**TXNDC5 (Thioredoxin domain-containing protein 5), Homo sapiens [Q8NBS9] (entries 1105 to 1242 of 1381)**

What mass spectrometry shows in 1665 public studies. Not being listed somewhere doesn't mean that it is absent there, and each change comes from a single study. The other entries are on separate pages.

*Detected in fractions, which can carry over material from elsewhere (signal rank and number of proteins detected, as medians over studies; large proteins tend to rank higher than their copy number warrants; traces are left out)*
• angular gyrus, Sarkosyl-soluble fraction  #980 of 4000 (1 study)
• K562 cells, lysosomes  #1000 of 3700 (1 study)
• iPSC-derived cardiac fibroblast matrix, decellularized extracellular matrix  #1300 of 5700 (1 study)
• LNCaP cells, extracellular vesicles  #1100 of 3800 (1 study)
• MDA-MB-231 cells, nucleus  #1300 of 4600 (1 study)
• angular gyrus, sarkosyl-insoluble fraction  #2000 of 7500 (1 study)

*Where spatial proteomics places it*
• endoplasmic reticulum  U2OS cells, Flp-In 293 cells, MRC-5 cells, fibroblasts, HFFF2 cells, liver, HEK293 cells, SGBS adipocytes, THP-1 cells, iNeurons, CFBE41o- cells, A549 cells

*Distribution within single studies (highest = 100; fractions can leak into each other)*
• HBMEC/ciB cells crude membranes 100, HBMEC/ciB cells plasma membrane 64, hCMEC/D3 cells crude membranes 21, hCMEC/D3 cells plasma membrane 12
• HCC1569 cells 100, BT-549 cells 100, HCC1937 cells 70, HCC1954 cells 70, down to LCC2 cells 54
• BT-549 cells 100, SUM185PE cells 87, MDA-MB-231 cells 85, MDA-MB-468 cells 79, down to HCC1599 cells 48
• induced pluripotent stem cells 100, neural progenitor cells 93, cortical neurons 38
• hepatocytes 100, hepatic stellate cells 69, liver sinusoidal endothelial cells 65, Kupffer cells 17
• foreskin fibroblasts 100, embryoid bodies 44, induced pluripotent stem cells 43
• RKO cells 100, HT-29 cells 55, induced pluripotent stem cells 41
• foreskin fibroblasts 100, embryonic stem cells 56, embryoid bodies 50
• ECRF24 cells 100, Caki-2 cells 30, Caki-1 cells 24, ACHN cells 22, down to A-498 cells 20
• SUP-B15 cells cell surface 100, BV-173 cells cell surface 53, TOM-1 cells cell surface 51, EBV B lymphoblastoid cells cell surface 51, down to BEL-1 cells cell surface 5
• SD-1 cells 100, NB4 cells 90, HL-60 cells 89, Mono-Mac-6 cells 76, down to SIG-M5 cells 30
• RPMI-7951 cells 100, SK-MEL-3 cells 82, SH-4 cells 68, SK-MEL-1 cells 62, down to A375 cells 46
• foreskin fibroblasts 100, embryonic stem cells 22, 2102Ep cells 21
• mature scar 100, fibroblastic foci 36, lung alveoli 26
• SK-BR-3 cells membranes 100, Caco-2 cells membranes 41, PNT2 cells membranes 35
• MKN cells 100, HFE cells 89, NUGC cells 38
• HUVEC 100, iPSC-derived endothelial cells 71, induced pluripotent stem cells 19
• SK-N-AS cells 100, HEK293T cells 51, CAL-33 cells 49, Jurkat cells 48
• RPE1 cells 100, HCT116 cells 87, U2OS cells 66, HEK293T cells 54
• SNU-182 cells 100, SNU-387 cells 87, HepG2 cells 71, Hep3B cells 64, down to PH5CH hepatocytes 24
• NCI-H2030 cells 100, NCI-H1975 cells 93, SK-MEL-147 cells 64, MCF7 cells 63, down to K562 cells 37
• U266 cells extracellular vesicles 100, MM.1S cells extracellular vesicles 79, H929 cells extracellular vesicles 1
• MIA PaCa-2 cells 100, PANC-1 cells 46, HPAC cells 35, Panc 10.05 cells 34, down to SW1990 cells 32
• SNU-182 cells 100, SNU-387 cells 88, HepG2 cells 72, Hep3B cells 64, down to PH5CH cells 24
• NCI-H1437 cells culture medium 100, NCI-H23 cells culture medium 56, NCI-H1975 cells culture medium 49
• GIN31 cells membranes 100, GIN28 cells membranes 77, astrocytes membranes 47, GIN8 cells membranes 46
• pancreatic stellate cells 100, PANC-1 and stellate cell co-culture 40, PANC-1 cells 31
• pancreatic stellate cells 100, PANC-1 and stellate cell co-culture 55, PANC-1 cells 41
• KURAMOCHI cells 100, IGROV1 cells 87, SK-OV-3 cells 79, ES-2 cells 74, down to NIH:OVCAR-3 cells 33
• gastric tumor stroma 100, gastric tumor tissue immune cells 50, gastric tumor tissue 36
• fractions of neural stem cells: cytosol 100, whole 97, nucleus 36
• MOLM-16 cells 100, NOMO-1 cells 76, K562 cells 47
• distal colon 100, proximal colon 82, terminal ileum 25
• fractions of HEK293T cells: REEP5-positive ER membrane vesicles 100, microsomes 16, whole 6
• fractions of HEK293T cells: SEC61b-positive ER membrane vesicles 100, microsomes 16, whole 7
• fractions of aorta: anion exchange early peak 100, anion exchange late peak 12, whole extract 10
• fractions of aorta: whole extract 100, anion exchange late peak 47, heparin cation exchange peak 14
• fractions of MDA-MB-231 cells: motile vesicles 100, large extracellular vesicles 52, blebbisomes 44, small extracellular vesicles 3

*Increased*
• human 1BR3-hTERT immortalized fibroblasts | 6 Gy irradiation (48 h) vs untreated, in PBRM1 knockout cells | 1.4x (n=2)
• human 22Rv1 prostate cancer cells vs human RWPE-1 benign prostate epithelial cells | 22Rv1 prostate cancer cells vs benign RWPE-1 cells, both in MEM | 2.3x (n=3)
• human A673 Ewing sarcoma cells with doxycycline-inducible EWSR1-FLI1 shRNA | doxycycline-induced EWSR1-FLI1 knockdown vs untreated | 2.2x (n=3)
• extracellular vesicles isolated from human amniotic fluid | term vs second trimester gestation | 2.8x (n=6)
• ascending colon biopsies from pediatric patients | Crohn's disease affected area vs control | 1.7x (n=32)
• ascending colon biopsies from pediatric patients | ulcerative colitis affected area vs control | 2x (n=30)
• ascending colon biopsies from pediatric patients | Crohn's disease affected area vs non-affected area | 1.5x (n=32)
• primary B cells isolated from human peripheral blood and cultured | EBV infection (7 days) vs uninfected | 2x (n=3)
• primary B cells isolated from human peripheral blood and cultured | EBV infection (14 days) vs uninfected | 3.8x (n=3)
• primary B cells isolated from human peripheral blood and cultured | EBV infection (28 days) vs uninfected | 5.4x (n=3)
• sorted CD14++CD16- classical blood monocytes of adults | ARDS vs healthy control | 4.4x (n=4)
• extracellular vesicles released by primary human brain microvascular endothelial cells grown in culture | 50 µM morphine (24 h) vs untreated | 1.6x (n=3)
• primary human coronary artery endothelial cells cultured for 7 days | 1% O2 vs 20% O2 for 7 days | 2x (n=5)
• cultured human cells (FamC set) | Torin plus ATR inhibitor vs Torin alone | 1.3x (n=4)
• cultured human cells | STM METTL3 inhibitor vs DMSO | 1.4x (n=4)
• esophageal biopsies from people | active eosinophilic esophagitis vs controls without active disease | 2x (n=15)
• esophageal biopsies from humans | Barrett's esophagus vs normal esophagus | 4.6x (n=5)
• human HFFF-TERT fibroblasts, cell-surface glycoprotein enrichment | vaccinia virus infection (18 h) vs mock | 2.6x (n=2)
• cell surface of human HF-TERT fibroblasts infected with HCMV for 72 h | HCMV lacking UL148 and UL148D vs wild-type HCMV | 1.7x (n=2)
• human HT-1080 fibrosarcoma cells | RSL3 vs vehicle (DMSO) | 1.4x (n=3)
• ileal biopsies from patients with Crohn's disease | ulcer edge vs paired non-involved tissue | 1.9x (n=8)
• induced hepatocytes differentiated from human iPSCs in culture vs human induced pluripotent stem cells | induced hepatocytes vs iPSCs, both control | 1.7x (n=5)
• human H9 embryonic stem cell-derived induced neurons at day 20 of differentiation | ATG12 knockout vs wild type | 1.6x (n=4)
• human H9 embryonic stem cell-derived induced neurons at day 20 of differentiation | penta ER-phagy receptor knockout vs wild type | 1.4x (n=4)
• infrarenal abdominal aorta tissue from human adults | aneurysm tissue without thrombus vs control aorta | 2.4x (n=5)
• laser-microdissected inner epidermis (excluding stratum corneum) of human skin biopsies | lesional vs non-lesional skin of psoriasis patients | 2.1x (n=8)
• laser-microdissected inner epidermis (excluding stratum corneum) of human skin biopsies | lesional psoriasis skin vs healthy control skin | 1.7x (n=8)
• intestinal biopsies (ileum or colon) from newly diagnosed, treatment-naive patients and healthy controls | Crohn's disease vs healthy control | 1.8x (n=67)
• small extracellular vesicles from the supernatant of human iPSC-derived astrocytes | JC polyomavirus infection (day 14) vs mock infection | 1.5x (n=4)
• decellularized extracellular matrix deposited by iPSC-derived cardiac fibroblasts | pro-fibrotic conditions (no bFGF, higher seeding density) vs control (bFGF) | 1.9x (n=3)
• human iPSC-derived cardiomyocytes | day 60 vs day 5 of maturation, cTnC D65A mutant | 3.6x (n=3)
• human iPSC-derived endothelial cells vs human induced pluripotent stem cells | iPSC-derived endothelial cells (day 21) vs undifferentiated iPSCs | 3.8x (n=3)
• human Ff-I01 iPSCs differentiated into hepatocyte-like cells in 2D culture | day 11 of differentiation vs day 0 iPSCs | 1.6x (n=3)
• human Ff-I01 iPSCs differentiated into hepatocyte-like cells in 2D culture | day 13 of differentiation vs day 0 iPSCs | 3x (n=3)
• human Ff-I01 iPSCs differentiated into hepatocyte-like cells in 2D culture | day 17 of differentiation vs day 0 iPSCs | 5.2x (n=2)
• human Ff-I01 iPSCs differentiated into hepatocyte-like cells in 2D culture | day 21 of differentiation vs day 0 iPSCs | 4.2x (n=3)
• formalin-fixed paraffin-embedded kidney transplant biopsies from patients | polyomavirus BK nephropathy vs stable graft function control | quantified only in BK nephropathy (n=5, technical repeats)
• lung tissue biopsies from adult patients | idiopathic pulmonary fibrosis vs control | 3x (n=11)
• surgically resected lung tissue from lung adenocarcinoma patients | lung adenocarcinoma vs matched adjacent normal lung | 2.4x (n=22)
• airway cells laser-microdissected from human lung tissue sections | fibrotic honeycomb airways vs fibrotic uninvolved airways | 1.9x (n=10)
• human MCF10A cells | TGF-β1 (10 days) vs untreated | 1.6x (n=2)
• human MCF7 breast cancer cells | tamoxifen-resistant (TAMR) vs parental, both serum-starved and unstimulated | 1.8x (n=3)
• human MDA-MB-231 breast cancer cells | palbociclib (7 days) vs DMSO, serum-free medium for the last 24 h | 1.3x (n=3)
• human MM.1S multiple myeloma cells | E14 (1 µM, 18 h) vs DMSO | 1.7x (n=4)
• human OCI-Ly18 diffuse large B cell lymphoma cells | EZH2 inhibitor vs DMSO | 1.6x (n=4)
• pancreatic cells differentiated in vitro from human embryonic stem cell line HUES8 | day 59 duct-like organoids vs day 13 pancreatic progenitors | 1.4x (n=3)
• human PC3 prostate cancer cells vs human RWPE-1 benign prostate epithelial cells | PC3 prostate cancer cells vs benign RWPE-1 cells, both in MEM | 3.3x (n=3)
• laser-microdissected cells from formalin-fixed prostate tissue of a patient with signet ring cell carcinoma | signet ring carcinoma cells vs non-cancerous epithelial cells | 2.6x (n=3)
• erythrocyte membrane vesicles from human donor erythrocytes, purified by ultracentrifugation on a citrate cushion | blood frozen at -80 °C for 21 days vs fresh, ultracentrifuged vesicles | 7x (n=3)
• normal skin tissue adjacent to keloid scars from patients | keloid scar vs adjacent normal skin | 4.6x (n=6)
• patient-derived SU-DIPGXIII diffuse midline glioma cells | FB23-2 (8 µM, 24 h) vs DMSO | 2.3x (n=3)
• human SW620 colorectal cancer cells | oxaliplatin vs untreated, both with scramble siRNA | 1.5x (n=3)
• in vitro stimulated primary human T cells | chronic vs acute stimulation at day 6 | 1.7x (n=3)
• in vitro stimulated primary human T cells | chronic vs acute stimulation at day 8 | 1.6x (n=3)
• formalin-fixed paraffin-embedded testis biopsies from men with azoospermia | Sertoli cell only syndrome vs obstructive azoospermia with normal spermatogenesis | 3x (n=9)
• PMA-differentiated human THP-1 macrophages | MVA infection (12 h) vs mock-infected (12 h) | 1.3x (n=2)
• PMA-differentiated human THP-1 macrophages | MVA infection with cytosine arabinoside (12 h) vs mock-infected (12 h) | 1.3x (n=2)
• culture supernatant of human U937 cells | IDN-6556 added to TNF plus Smac mimetic (7 h) | 2.8x (n=4)
• urine of adult people | CKD stage 5 vs healthy controls | 2.8x (n=6)
• urine of adult people | CKD stage 5 vs CKD stage 1 | 5.7x (n=9)

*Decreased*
• human A549 lung carcinoma cells (lysate) | actinomycin D + nutlin-3a vs untreated | 1.5x (n=3)
• human acute myeloid leukaemia cells | TGS1 knockdown vs control shRNA | 1.7x (n=3)
• amniotic fluid supernatant from human fetal pregnancies | myelomeningocele vs healthy fetuses | 1.5x (n=18)
• aortic valve tissue from human patients | severe calcific aortic stenosis vs non-stenotic controls | 1.8x (n=9)
• surgically resected breast tissue from patients with triple-negative breast cancer | triple-negative breast tumor vs matched adjacent non-tumor tissue | 1.6x (n=9)
• human cerebral organoids derived from stem cells | day 25 vs day 0 of differentiation | 1.5x (n=4)
• human cerebral organoids derived from stem cells | day 43 vs day 0 of differentiation | 1.8x (n=4)
• human cerebral organoids derived from stem cells | day 70 vs day 0 of differentiation | 2.3x (n=4)
• human cerebral organoids derived from stem cells | day 120 vs day 0 of differentiation | 2.5x (n=4)
• human CHLA-25 Ewing sarcoma cells with doxycycline-inducible EWSR1-ERG shRNA | doxycycline-induced EWSR1-ERG knockdown vs untreated | 1.6x (n=3)
• cortical neurons differentiated from human induced pluripotent stem cells vs neural progenitor cells differentiated from human induced pluripotent stem cells | neurons vs neural progenitor cells | 2.5x (n=6)
• 10-week cortical organoids differentiated from human induced pluripotent stem cells vs human induced pluripotent stem cells (UCLiOO017-A-1 line) | cortical organoids (IDMA medium) vs undifferentiated iPSCs | 2.7x (n=3)
• 10-week cortical organoids differentiated from human induced pluripotent stem cells vs human induced pluripotent stem cells (UCLiOO017-A-1 line) | cortical organoids (BrainPhys medium) vs undifferentiated iPSCs | 5.1x (n=3)
• cultured human cells (FamC set) | Torin vs DMSO | 1.5x (n=4)
• human neural stem cells differentiated in culture for 14 days vs human neural stem cells in culture | 14 days of differentiation (PBS) vs undifferentiated | 1.9x (n=3)
• human neocortex-derived neuroepithelial stem cell cultures | 30 days of differentiation vs undifferentiated stem cells | 3.4x (n=3)
• human neocortex-derived neuroepithelial stem cell cultures | 60 days of differentiation vs undifferentiated stem cells | 2.1x (n=3)
• human neocortex-derived neuroepithelial stem cell cultures | 90 days of differentiation vs undifferentiated stem cells | 2.7x (n=3)
• human neocortex-derived neuroepithelial stem cell cultures | 120 days of differentiation vs undifferentiated stem cells | 3.3x (n=2)
• human DLD-1 colorectal cancer cells | WEHI-092 (10 µM, 6 h) vs DMSO | 1.6x (n=5)
• human DLD-1 colorectal adenocarcinoma cells | WEHI-092 (6 h) vs DMSO | 1.6x (n=5)
• human EW-1 Ewing sarcoma cells with doxycycline-inducible EWSR1-FLI1 shRNA | doxycycline-induced EWSR1-FLI1 knockdown vs untreated | 1.7x (n=3)
• microdissected parenchymal regions of pancreas from pancreatic ductal adenocarcinoma patients | neoplastic parenchyma vs histologically healthy acinar parenchyma | 1.5x (n=9)
• human HaCaT keratinocyte cell line | UVA irradiation (24 h) vs unirradiated | 1.7x (n=5)
• human hematopoietic stem cells cultured ex vivo | day 11 vs day 7 of culture | 4.8x (n=4)
• hepatic progenitor cells (day 9 of differentiation) derived from human embryonic stem cells | HNF4A DNA-binding domain deletion vs wild type, at day 9 | 3.4x (n=4)
• immature hepatocytes (day 16 of differentiation) derived from human embryonic stem cells | HNF4A DNA-binding domain deletion vs wild type, at day 16 | 2.5x (n=4)
• human hiPSC-derived Ngn2-induced neurons vs human hiPSCs | Ngn2-induced neurons (18 days) vs hiPSCs | 2.3x (n=2)
• H9 human embryonic stem cells differentiating into induced neurons by NGN2 induction | day 4 vs day 0 of neuronal differentiation | 1.5x (n=2)
• H9 human embryonic stem cells differentiating into induced neurons by NGN2 induction | day 6 vs day 0 of neuronal differentiation | 1.6x (n=2)
• H9 human embryonic stem cells differentiating into induced neurons by NGN2 induction | day 8 vs day 0 of neuronal differentiation | 1.6x (n=2)
• H9 human embryonic stem cells differentiating into induced neurons by NGN2 induction | day 10 vs day 0 of neuronal differentiation | 1.9x (n=2)
• H9 human embryonic stem cells differentiating into induced neurons by NGN2 induction | day 12 vs day 0 of neuronal differentiation | 2.1x (n=2)